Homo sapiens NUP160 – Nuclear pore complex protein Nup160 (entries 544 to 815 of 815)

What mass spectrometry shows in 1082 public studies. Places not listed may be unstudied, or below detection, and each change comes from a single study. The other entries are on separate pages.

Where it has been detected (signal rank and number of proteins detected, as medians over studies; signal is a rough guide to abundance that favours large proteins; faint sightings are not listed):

  iPSC-derived astrocytes	#2800 of 6800 (4 studies, 1600 to 3000)
  adrenal medulla	#1700 of 2400 (1 study)
  colorectal adenoma	#2400 of 5200 (2 studies, 1900 to 3000)
  RMG-1 cells	#1700 of 2500 (1 study)
  A549 cells (Homo sapiens with Severe acute respiratory syndrome coronavirus 2)	#2200 of 4100 (4 studies, 1600 to 2900)
  neural stem cell spheroids	#1700 of 2600 (1 study)
  ACHN cells	#2000 of 3400 (1 study)
  epithelial cells	#1800 of 2900 (1 study)
  colon cancer cells	#2700 of 6100 (1 study)
  NCI-H1650 cells	#2000 of 3300 (1 study)
  lung tumor	#2300 of 4700 (5 studies, 1400 to 2900)
  thoracic aorta	#2800 of 6800 (1 study)
  meninges	#1900 of 3100 (1 study)
  SGBS preadipocytes	#1800 of 2600 (1 study)
  dermal lymphatic endothelial cells	#2400 of 4600 (1 study)
  dermal fibroblasts	#2600 of 5800 (7 studies, 1500 to 3900)
  THP-1 cells (Homo sapiens with Mycobacterium marinum)	#1900 of 3100 (1 study)
  stem cell-derived cardiomyocyte aggregates	#2200 of 4000 (1 study)
  THP-1 macrophages (Homo sapiens with Vaccinia virus)	#2900 of 7200 (1 study)
  pluripotent stem cell-derived neurons	#2200 of 4100 (1 study)
  SU-DIPGXIII cells	#1800 of 2600 (1 study)
  HGEK-16 gingival keratinocytes	#2000 of 3100 (1 study)
  paraganglioma	#2100 of 3500 (1 study)
  bronchial epithelial cells (Homo sapiens with Severe acute respiratory syndrome-related coronavirus)	#2600 of 5400 (1 study)
  cardiac organoids	#2900 of 6600 (1 study)
  circulating osteoprogenitor cells	#1900 of 2900 (1 study)
  ECRF24 cells	#2100 of 3300 (1 study)
  EBC-1 cells	#3000 of 7100 (1 study)
  EA.hy926 cells	#3200 of 7900 (2 studies, 2700 to 3700)
  SeAx cells	#2100 of 3500 (1 study)
  stem cell-derived islets	#2500 of 4700 (1 study)
  bronchial epithelial cells (Homo sapiens with Severe acute respiratory syndrome coronavirus 2)	#2600 of 5400 (1 study)
  C3A cells	#2100 of 3400 (1 study)
  skin-derived mast cells	#2300 of 4100 (1 study)
  vertebra bone marrow	#2700 of 5400 (1 study)
  ERα-CALUX cells	#2500 of 4700 (1 study)
  keratinocytes	#2400 of 4200 (3 studies, 1600 to 2600)
  HK-2 cells	#2500 of 4600 (2 studies, 1900 to 3100)
  neutrophils	#2400 of 4100 (2 studies, 1800 to 2900)
  iPSC-derived macrophages	#2500 of 4500 (4 studies, 1800 to 3500)
  patient-derived glioblastoma cells	#2300 of 4100 (1 study)
  colon goblet cells	#3000 of 6800 (1 study)
  placenta barrier model	#3100 of 7000 (1 study)
  HEL cells	#2700 of 5500 (1 study)
  bronchial epithelial cells	#2500 of 4600 (2 studies, 2400 to 2600)
  monocyte-derived macrophages	#2800 of 5800 (4 studies, 1300 to 3300)
  HFF-1 cells	#2700 of 5400 (3 studies, 1700 to 3500)
  AMO-1 cells	#2700 of 5300 (1 study)
  H1975 cells	#2000 of 3000 (1 study)
  iPSC-derived midbrain progenitor cells	#3100 of 6700 (1 study)
  microglia	#3200 of 7200 (1 study)
  mature monocyte-derived dendritic cells (Homo sapiens with human herpesvirus 1)	#2300 of 3800 (1 study)
  thyroid gland	#2400 of 4100 (2 studies, 2400 to 2500)
  cerebellum	#2300 of 3700 (3 studies, 2000 to 2600)
  trophectoderm stem cells	#2100 of 3000 (1 study)
  white matter	#3200 of 6900 (1 study)
  brain	#2900 of 5700 (2 studies, 2700 to 3100)
  kidney	#2400 of 3900 (5 studies, 2000 to 3200)
  IMR-90 cells	#3300 of 7500 (1 study)
  double-positive cells	#2900 of 5800 (1 study)
  choroid plexus organoids	#3100 of 6300 (1 study)
  testis	#2900 of 5700 (1 study)
  gingival fibroblasts (Homo sapiens with Human alphaherpesvirus 1)	#2800 of 5200 (1 study)
  neurons	#2900 of 5800 (1 study)
  iPSC-derived midbrain dopaminergic neurons	#3200 of 6800 (2 studies, 2900 to 3500)
  mammary epithelial and breast cancer cell lines	#2600 of 4300 (1 study)
  liver	#2700 of 4800 (10 studies, middle half 2200 to 3100)
  metastatic pancreatic ductal adenocarcinoma tumor	#3300 of 7000 (1 study)
  OMM2.5 cells	#2300 of 3400 (1 study)
  subcutaneous adipose tissue	#2500 of 3900 (1 study)
  low-density neutrophils	#2300 of 3200 (1 study)
  intestinal organoid monolayers (Homo sapiens with microbial community)	#3200 of 6300 (1 study)
  SaOS-2 cells	#3000 of 5400 (2 studies, 1500 to 4500)
  colon	#2700 of 4400 (5 studies, 1300 to 3600)
  brain organoids (Homo sapiens with Oropouche virus)	#2900 of 5200 (1 study)
  nasal mucosa	#2600 of 4000 (1 study)
  kidney cortex	#3200 of 6200 (1 study)
  pleura	#3000 of 5500 (1 study)
  epidermis of skin equivalent	#2500 of 3700 (1 study)
  high-grade glioma	#2800 of 4600 (1 study)
  intracellular in epithelial cells (Pseudomonas aeruginosa with Homo sapiens)	#2700 of 4200 (1 study)
  BeWo b30 cells	#2700 of 4000 (1 study)
  monocyte-derived mature dendritic cells	#2600 of 3900 (1 study)
  kidney tubules	#3000 of 5000 (1 study)
  adrenal gland	#3600 of 6900 (2 studies, 2700 to 4400)
  aortic smooth muscle cells	#3100 of 5300 (1 study)
  luminal progenitor cells	#3300 of 5800 (1 study)
  urinary bladder	#3000 of 4600 (1 study)
  tumor	#3500 of 6200 (1 study)
  blastocyst	#3400 of 5800 (1 study)
  oral squamous cell carcinoma	#3000 of 4600 (1 study)
  breast	#3700 of 6600 (2 studies, 3100 to 4200)
  tonsil	#3200 of 5000 (1 study)
  prefrontal cortex	#4200 of 8500 (1 study)
  nasal epithelium ALI culture (Homo sapiens with Severe acute respiratory syndrome coronavirus 2)	#3000 of 4300 (1 study)
  skin organoid epidermis	#3800 of 7100 (1 study)
  skeletal muscle	#3300 of 5100 (1 study)
  jejunal mucosa	#3800 of 6400 (1 study)
  myocardium	#3700 of 6000 (1 study)
  anterior lens capsule	#3500 of 5500 (1 study)
  colorectal tumor	#3800 of 6100 (3 studies, 1400 to 4000)
  jejunal enterocytes	#3800 of 6200 (1 study)
  heart left ventricle	#4000 of 6800 (2 studies, 2600 to 5500)
  liver spheroids	#3800 of 5900 (1 study)
  soleus muscle	#3800 of 5800 (1 study)
  left ventricle	#4100 of 6700 (2 studies, 3800 to 4400)
  cerebral cortex	#4100 of 6100 (2 studies, 3800 to 4400)
  MD55A3 cells	#4600 of 7700 (1 study)

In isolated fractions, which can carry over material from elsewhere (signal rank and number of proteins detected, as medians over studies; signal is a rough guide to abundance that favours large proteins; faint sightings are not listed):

  RPE1 cells, chromatin	#230 of 4600 (1 study)
  PC-3 cells, membranes	#240 of 4600 (1 study)
  naive pluripotent stem cells, chromatin	#350 of 5600 (1 study)
  U2OS cells, microtubule-enriched residue	#250 of 2800 (1 study)
  HCT116 cells, nucleus	#270 of 3100 (4 studies, 59 to 1000)
  HEK293 cells, chromatin	#330 of 4500 (1 study)
  KBM-7 cells, chromatin	#290 of 3200 (1 study)
  PNT2 cells, membranes	#360 of 3000 (1 study)
  Huh7 cells, nucleus	#450 of 4200 (1 study)
  foreskin fibroblasts, nucleus	#470 of 4500 (1 study)
  HEK293 cells, Sarkosyl-soluble fraction	#410 of 3300 (1 study)
  pancreatic cancer cell lines, nucleus	#450 of 2800 (1 study)
  fibroblasts, nucleus (Homo sapiens with Murine respirovirus)	#690 of 6600 (1 study)
  fibroblasts, nucleus	#730 of 6600 (1 study)
  RS4;11 cells, cell surface	#470 of 2600 (1 study)
  K562 cells, NP-40-soluble fraction	#700 of 5400 (1 study)
  fetal cortex cerebroids, insoluble extracellular matrix fraction	#480 of 2500 (1 study)
  HEK293T cells, REEP5-positive ER membrane vesicles	#640 of 3700 (1 study)
  HEK293F cells, nucleus	#770 of 5100 (1 study)
  BEL-1 cells, cell surface	#540 of 2300 (1 study)
  EBV B lymphoblastoid cells, cell surface	#630 of 2700 (1 study)
  U2OS cells, chromatin	#800 of 4400 (2 studies, 360 to 1200)
  RPMI 8226 cells, cell surface	#740 of 3400 (1 study)
  SHEP21N cells, membranes	#720 of 3200 (1 study)
  KOPN-8 cells, cell surface	#600 of 2100 (1 study)
  AMO-1 cells, cell surface	#700 of 2600 (1 study)
  ARH-77 cells, cell surface	#690 of 2500 (1 study)
  MDS-L cells, nucleus	#680 of 2400 (1 study)
  iPSC-derived cortical neurons, insoluble fraction	#800 of 3200 (1 study)
  iPSC-derived cardiac fibroblast matrix, decellularized extracellular matrix	#1100 of 5700 (1 study)
  glioblastoma cells, mitochondria-associated membranes	#1200 of 7500 (1 study)
  HEK293T cells, microsomes	#1200 of 6400 (1 study)
  U2OS cells, nucleus	#850 of 3100 (1 study)
  L363 cells, cell surface	#840 of 3000 (1 study)
  virions (Zaire ebolavirus with Homo sapiens)	#920 of 3300 (1 study)
  HEK293 cells, mitochondria	#1200 of 5700 (2 studies, 1200 to 1300)
  MDA-MB-231 cells, nucleus	#1200 of 4600 (1 study)
  rhabdomyosarcoma cells, membranes	#1200 of 4500 (1 study)
  IMR-90 cells, insoluble fraction	#2000 of 7300 (1 study)
  engineered vascular tissue, ECM-enriched extract (guanidine)	#2200 of 7800 (1 study)

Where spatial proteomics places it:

  nucleus	NCI-H1975 cells, NCI-H2009 cells, NCI-H727 cells, U2OS cells, liver, SGBS adipocytes, SGBS preadipocytes, HCT116 cells
  nucleus, including nucleolus	HCC827 cells, NCI-H322 cells, U251 cells

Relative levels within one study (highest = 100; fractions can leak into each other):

  RS4;11 cells cell surface 100, BEL-1 cells cell surface 69, EBV B lymphoblastoid cells cell surface 65, KOPN-8 cells cell surface 55, down to TOM-1 cells cell surface 18
  HL-60 cells 100, MM6 cells 65, ML-2 cells 57, MOLM-13 cells 57, down to KG-1a cells 38
  KYSE-270 cells 100, SU.86.86 cells 91, COR-L24 cells 55, TT cells 42
  PNT2 cells membranes 100, SK-BR-3 cells membranes 42, Caco-2 cells membranes 30
  HFE cells 100, NUGC cells 52, MKN cells 39
  induced pluripotent stem cells 100, iPSC-derived endothelial cells 37, HUVEC 28
  stromal vascular fraction 100, white adipose tissue 66, adipocytes 37
  Panc 10.05 cells 100, AsPC-1 cells 68, MIA PaCa-2 cells 61, PANC-1 cells 61, down to SW1990 cells 38
  NIH:OVCAR-3 cells 100, IGROV1 cells 81, KURAMOCHI cells 73, OVSAHO cells 70, down to JHOC-5 cells 47
  fractions of HEK293T cells: REEP5-positive ER membrane vesicles 100, whole 45, microsomes 45

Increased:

  colorectal adenocarcinoma vs matched benign colonic mucosa [colorectal adenocarcinoma tissue of colorectal cancer patients vs colonic mucosa of colorectal cancer patients]: 1.7x (n=15)
  MG132 vs DMSO in cysteine-free medium [human HEK293T cells]: 2.6x (n=4)
  MLN4924 vs DMSO in cysteine-free medium [human HEK293T cells]: 1.8x (n=4)
  serum-free substitute vs fetal bovine serum at seeding, 1 week culture [3D spheroids of primary human hepatocytes]: 1.6x (n=4)
  narciclasine (24 h) vs DMSO [human HMC3 microglial cells]: 1.5x (n=3)
  iPSC 201B7 vs parental dermal fibroblasts [human induced pluripotent stem cells 201B7 vs human dermal fibroblasts HDF1388 in culture]: 2.1x (n=3)
  day 5 vs day 0 of doxycycline-induced NGN3 differentiation [human NGN3-inducible iPSC-derived neurons (NGN3m line) differentiated in culture]: 1.7x (n=3)
  CDS2 knockout vs control sgRNA [human K562 leukemia cells]: 1.5x (n=4)
  hepatocellular carcinoma tumor vs adjacent non-tumor tissue [liver tissue from patients with hepatocellular carcinoma]: 2.4x (n=124)
  lymphocyte-rich hepatocellular carcinoma vs adjacent normal tissue [formalin-fixed paraffin-embedded liver tissue from patients with hepatocellular carcinoma]: 9x (n=13)
  2 days after wounding vs 1 day after wounding [full-thickness skin biopsies from leg wounds of healthy older adults]: 1.4x (n=14)
  7 days after wounding vs 1 day after wounding [full-thickness skin biopsies from leg wounds of healthy older adults]: 1.4x (n=14)
  oxaliplatin vs untreated, both with OGT knockdown [human SW620 colorectal cancer cells]: 2.6x (n=3)

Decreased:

  24 h after induction vs uninduced, both DMSO vehicle [chromatin fraction of human BLaER1 cells]: 1.9x (n=3)
  day 43 vs day 0 of differentiation [human cerebral organoids derived from stem cells]: 1.4x (n=4)
  day 70 vs day 0 of differentiation [human cerebral organoids derived from stem cells]: 1.7x (n=4)
  day 120 vs day 0 of differentiation [human cerebral organoids derived from stem cells]: 1.7x (n=4)
  cortical organoids (IDMA medium) vs undifferentiated iPSCs [10-week cortical organoids differentiated from human induced pluripotent stem cells vs human induced pluripotent stem cells (UCLiOO017-A-1 line)]: 1.8x (n=3)
  day 12 of hepatogenic differentiation vs day 0 undifferentiated [human induced pluripotent stem cells undergoing hepatogenic differentiation]: 1.8x (n=4)
  day 12 of HC3X differentiation vs day 0 undifferentiated [human induced pluripotent stem cells undergoing hepatogenic differentiation]: 2.3x (n=4)
  day 20 of HC3X differentiation vs day 0 undifferentiated [human induced pluripotent stem cells undergoing hepatogenic differentiation]: 2.3x (n=4)
  HNF4A DNA-binding domain deletion vs wild type, at day 16 [immature hepatocytes (day 16 of differentiation) derived from human embryonic stem cells]: 3.7x (n=4)
  25 µM mitragynine (24 h) vs DMSO vehicle [human HT-29 colorectal adenocarcinoma cells]: 1.5x (n=5)
  50 µM mitragynine (24 h) vs DMSO vehicle [human HT-29 colorectal adenocarcinoma cells]: 1.6x (n=5)
  ionizing radiation-induced senescence vs proliferating cells [human hTERT RPE-1 retinal pigment epithelial cells]: 1.8x (n=4)
  induced hepatocytes vs iPSCs, both control [induced hepatocytes differentiated from human iPSCs in culture vs human induced pluripotent stem cells]: 1.7x (n=5)
  Ngn2-induced neurons (18 days) vs hiPSCs [human hiPSC-derived Ngn2-induced neurons vs human hiPSCs]: 2.2x (n=2)
  day 1 vs day 0 of neuronal differentiation [H9 human embryonic stem cells differentiating into induced neurons by NGN2 induction]: 1.4x (n=2)
  day 2 vs day 0 of neuronal differentiation [H9 human embryonic stem cells differentiating into induced neurons by NGN2 induction]: 1.7x (n=2)
  day 4 vs day 0 of neuronal differentiation [H9 human embryonic stem cells differentiating into induced neurons by NGN2 induction]: 1.8x (n=2)
  day 6 vs day 0 of neuronal differentiation [H9 human embryonic stem cells differentiating into induced neurons by NGN2 induction]: 1.5x (n=2); this study has 3 more such comparisons
  9 days of differentiation vs undifferentiated iPSCs [human iPSC-derived NGN2-induced glial-free excitatory neurons (igNeurons) differentiated from iPSCs]: 2.3x (n=3)
  day 40 neurons vs undifferentiated iPSCs [human iPSC-derived NGN2-induced glial-free excitatory neurons (igNeurons) differentiated from iPSCs]: 5.3x (n=3)
  iPSC-derived endothelial cells (day 21) vs undifferentiated iPSCs [human iPSC-derived endothelial cells vs human induced pluripotent stem cells]: 2.2x (n=3)
  day 21 of neuronal differentiation vs undifferentiated iPSCs [human KOLF2.1J iPSCs differentiated into neurons in culture]: 1.6x (n=5)
  day 28 of neuronal differentiation vs undifferentiated iPSCs [human KOLF2.1J iPSCs differentiated into neurons in culture]: 2.3x (n=5)
  day 13 of differentiation vs day 0 iPSCs [human Ff-I01 iPSCs differentiated into hepatocyte-like cells in 2D culture]: 1.4x (n=3)
  day 17 of differentiation vs day 0 iPSCs [human Ff-I01 iPSCs differentiated into hepatocyte-like cells in 2D culture]: 1.4x (n=2)
  day 21 of differentiation vs day 0 iPSCs [human Ff-I01 iPSCs differentiated into hepatocyte-like cells in 2D culture]: 1.8x (n=3)
  MYLIP knockdown vs non-targeting control [lysosomes isolated by Lyso-IP from human K562 CRISPRi cells (total lysosomal extract)]: 1.4x (n=3)
  day 15 of differentiation vs day 0, wild type [human LUHMES cells differentiated towards neurons in culture]: 1.7x (n=3)
  palbociclib (7 days) vs DMSO, in serum-containing medium [human MDA-MB-231 breast cancer cells]: 1.4x (n=2)
  palbociclib (7 days) vs DMSO, serum-free medium for the last 24 h [human MDA-MB-231 breast cancer cells]: 1.4x (n=3)
  CAF-induced MDSC vs immature dendritic cells [monocyte-derived myeloid cells from healthy human blood donors]: 1.6x (n=3)
  day 10 vs day 1 of differentiation, with IGF1 [primary human myotubes differentiated in culture from skeletal muscle myoblasts in serum-free medium]: 1.6x (n=4)
  PRLX-93936 (500 nM, 6 h) vs DMSO [human PANC-1 pancreatic cancer cells]: 1.5x (n=2)
  day 8 vs day 0 of neuronal induction, 2D culture [human ReNcell neural stem cells differentiated into neurons]: 1.5x (n=2)
  day 18 vs day 0 of neuronal induction, 2D culture [human ReNcell neural stem cells differentiated into neurons]: 1.6x (n=2)
  500 nM decitabine vs untreated [human SKOV3-IP1 ovarian cancer cells]: 1.5x (n=3)
  MZ1-resistant vs parental [human SUM159 breast cancer cells]: 1.6x (n=4)
  reconditioning with whole blood vs decellularized [tissue-engineered human veins]: 1.4x (n=15)

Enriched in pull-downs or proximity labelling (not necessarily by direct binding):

  FLAG-SPSB1 pull-down vs empty vector pull-down [anti-FLAG pull-downs from human 293FT cells]: quantified only in SPSB1 bait (n=4)
  FLAG-RSK3 pull-down vs empty FLAG vector pull-down [anti-FLAG pull-downs from human 293GP cells]: quantified only in FLAG-RSK3 (n=3)
  ARNTL pull-down vs IgG, enzalutamide-resistant 42D cells [RIME pull-downs from human 42D enzalutamide-resistant prostate cancer cells]: 11x (n=4)
  3xFLAG-AMBRA1 pull-down vs 3xFLAG alone, both with pevonedistat [anti-FLAG pull-downs from human BT-16 atypical teratoid rhabdoid tumor cells]: 2.5x (n=5)
  3xFLAG-AMBRA1 pull-down vs 3xFLAG alone, both with pevonedistat [anti-FLAG pull-downs from human CHLA-266 atypical teratoid rhabdoid tumor cells]: 2x (n=5)
  TCL1A antibody pull-down vs IgG isotype control [immunoprecipitates from human chronic lymphocytic leukemia cells vs immunoprecipitates from human B-cell lysates]: quantified only in CLL TCL1A IP (n=3)
  45S rRNA FISH+ labeling vs control [streptavidin pull-downs of biotinylated proteins from fixed human cultured cells]: 5.6x (n=3)
  x-alk-IAA probe with UV vs DMSO vehicle [neutravidin pull-downs of clicked probe-labeled proteins from human epithelial cancer cells]: 14x (n=4)
  BirA-ADAR1 p110 vs BirA-GFP, both poly(I:C) treated [BioID proximity-labeling pull-downs from human Flp-In T-REx 293 cells]: quantified only in p110 poly(I:C) (n=3)
  TurboID-PARP7 pull-down vs parental cells without TurboID [streptavidin pull-downs of biotinylated proteins from human HAP1 cells]: 6.2x (n=3)
  TSR1-GFP pull-down vs untagged control [anti-GFP pull-downs from human HCT116 cells]: 8.5x (n=3)
  RPN11-tag pull-down vs untagged wild-type control, both crosslinked [streptavidin pull-downs from human HCT116 cells]: 2.3x (n=2)
  FAME immunoprecipitation vs negative control immunoprecipitation [immunoprecipitates from human HEK293 cells expressing mouse FAME]: quantified only in FAME IP (n=6)
  CPOX-HA pull-down vs mock [anti-HA pull-downs from human HEK293 cells]: quantified only in CPOX-HA (n=4)
  BmTyr with Cu labeling vs untransfected [human HEK293T cells, nucleus proximity-labeling samples]: 3.2x (n=3)
  Halo-SAP25 1-200 pull-down vs Halo alone [Halo-tag affinity purifications from transiently transfected human 293T cells]: quantified only in SAP25 1-200 (n=2)
  Halo-SAP25 del110-119 pull-down vs Halo alone [Halo-tag affinity purifications from transiently transfected human 293T cells]: quantified only in SAP25 del110-119 (n=3)
  Halo-SAP25 del21-40 pull-down vs Halo alone [Halo-tag affinity purifications from transiently transfected human 293T cells]: quantified only in SAP25 del21-40 (n=3)
  BirA*-PHF21A pull-down vs BirA*-NLS [streptavidin pull-downs from human HEK293T cells transiently expressing BirA* fusion proteins]: 5.1x (n=3)
  FLAG-Nup50 (aa 1-120) pull-down vs empty vector [anti-FLAG pull-downs from human HEK293T cells]: quantified only in FLAG-Nup50 1-120 (n=3)
  APEX2-SEC12 vs APEX2 alone, in TECPR2 mutant cells [human 293T cells expressing APEX2 alone or APEX2-tagged ER exit site components]: 7.7x (n=4)
  APEX2-SEC13 vs APEX2 alone, in TECPR2 mutant cells [human 293T cells expressing APEX2 alone or APEX2-tagged ER exit site components]: 4.7x (n=4)
  APEX2-SEC16A vs APEX2 alone, in TECPR2 mutant cells [human 293T cells expressing APEX2 alone or APEX2-tagged ER exit site components]: 2.2x (n=4)
  APEX2-SEC23B vs APEX2 alone, in TECPR2 mutant cells [human 293T cells expressing APEX2 alone or APEX2-tagged ER exit site components]: 2x (n=4)
  APEX2-SEC31A vs APEX2 alone, in TECPR2 mutant cells [human 293T cells expressing APEX2 alone or APEX2-tagged ER exit site components]: 2.9x (n=4)
  ARL6IP1-FAM134B heterodimer (V1-ARL6IP1/V2-FAM134B) pull-down vs Venus control [GFP-Trap pull-downs from human HEK293T cells transiently expressing split-Venus constructs]: 2.4x (n=3)
  FAM134C homodimer pull-down vs Venus fragments alone [anti-GFP pull-downs from human HEK293T cells transiently expressing split-Venus fragments]: quantified only in FAM134C homodimer (n=3)
  HA-FBXO31(ΔF-box, D334N) pull-down vs no-bait control, untreated cells [anti-HA pull-downs from FBXO31-knockout human HEK293T cells expressing HA-FBXO31(ΔF-box, D334N) vs FBXO31-knockout human HEK293T cells without HA-tagged bait, anti-HA pull-downs]: quantified only in D334N IP (n=3)
  APEX2-lamin A fusion vs free APEX2 [streptavidin pull-downs of biotinylated proteins from live human HEK293T cells expressing APEX2 constructs]: 2x (n=4)
  GFP-LSD1 pull-down vs control pull-down [anti-GFP pull-downs from nuclear extracts of human K562 cells]: 2.4x (n=3)
  ARNTL pull-down vs IgG, cells in FBS [RIME pull-downs from human LNCaP prostate cancer cells]: 5.4x (n=4)
  ARNTL pull-down vs IgG, cells treated with enzalutamide for 48 h [RIME pull-downs from human LNCaP prostate cancer cells]: 6.3x (n=4)
  Flag-UBL3 pull-down vs Flag-UBL3 C113/114A mutant pull-down [anti-FLAG pull-downs from human MDA-MB-231 cells]: 7x (n=3)
  CXXC1 pull-down vs IgG control [anti-IgG, anti-CXXC1 and anti-SETD1 immunoprecipitations from human multiple myeloma cells]: 3x (n=4)
  V5-CT45 pull-down vs V5 alone [anti-V5 pull-downs from human OVCAR5 ovarian cancer cells]: 22x (n=3)
  endocytosed biotinylated capture vs control capture, hypoxia [streptavidin pull-downs from patient-derived glioblastoma culture U3047MG]: quantified only in Endocytosed hypoxia (n=3)

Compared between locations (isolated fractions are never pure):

  late vs early endosomes, infected without amphotericin B [Homo sapiens A549 cells]: 1.7x higher (n=3)
  primary adipocytes vs stromal vascular fraction [Homo sapiens]: 2.4x lower (n=7)
  blood outgrowth endothelial cells vs umbilical vein endothelial cells, both untreated [Homo sapiens]: 1.6x lower (n=3)
  nucleus vs cytosol, resting cells [Homo sapiens CD4+ T cells]: 7.6x higher (n=3)
  isolated cerebral vessels vs bulk cortical tissue [cortical brain tissue of healthy adult humans]: 11x higher (n=4)
  nucleus vs cytoplasm in mock-infected cells [Homo sapiens cultured cells]: 140x higher (n=4)
  exomeres vs extracellular vesicle pellet, 2D culture [conditioned medium of human DiFi colorectal cancer cells]: 9.9x lower (n=3)
  supermeres vs extracellular vesicle pellet, 2D culture [conditioned medium of human DiFi colorectal cancer cells]: quantified only in EV pellet 2D (n=3)
  embryonic stem cells vs foreskin fibroblasts [Homo sapiens]: 2x higher (n=3)
  fibroblastic foci vs IPF alveoli [laser-capture microdissected formalin-fixed lung tissue from humans]: 33x lower (n=12)
  foreskin fibroblasts vs H9 embryonic stem cells [Homo sapiens]: 1.4x lower (n=3)
  foreskin fibroblasts vs HS980 embryonic stem cells [Homo sapiens]: 1.3x lower (n=3)
  nuclear vs cytoplasmic fraction, mock-infected [Homo sapiens foreskin fibroblasts]: 23x higher (n=3)
  nuclear fraction vs cytoplasmic fraction [Homo sapiens HEK293F cells]: 13x higher (n=4)
  HUVECs vs iPSCs [Homo sapiens]: 3.3x lower (n=3)
  neurites vs somata, wild-type ZNF804A [Homo sapiens iPSC-derived cortical neurons]: 2.5x lower (n=5)
  nucleus vs whole cell input [human neural stem cells]: 1.7x higher (n=4)
  nucleus vs cytosol [human neural stem cells]: 2.1x higher (n=4)

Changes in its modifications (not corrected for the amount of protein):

  S1157 phosphorylation (Q12769): 2 µM rosiglitazone vs solvent control [differentiated human SGBS adipocytes at day 12]: 3.5x higher (n=4)
  S1157 phosphorylation (Q12769): SCF (30 min) vs untreated [human skin-derived mast cells cultured from skin]: 2.3x lower (n=3)
  S1157 phosphorylation (Q12769): SCF (30 min) vs untreated [human skin-derived mast cells cultured from foreskin tissue]: 2.3x lower (n=3)
  S492 phosphorylation (Q12769): 10% serum (10 min) vs untreated [human ML-1 cells]: 16x lower (n=4)
  Y1419 phosphotyrosine (Q12769): BTK L528W vs wild-type BTK, both DMSO-treated [human TMD8 lymphoma cells expressing BTK]: 1.4x higher (n=2)
  Y1419 phosphotyrosine (Q12769): pirtobrutinib vs DMSO in wild-type BTK cells [human TMD8 lymphoma cells expressing BTK]: 2x higher (n=2)
  Y1419 phosphotyrosine (Q12769): pirtobrutinib vs DMSO in BTK L528W cells [human TMD8 lymphoma cells expressing BTK]: 1.4x higher (n=3)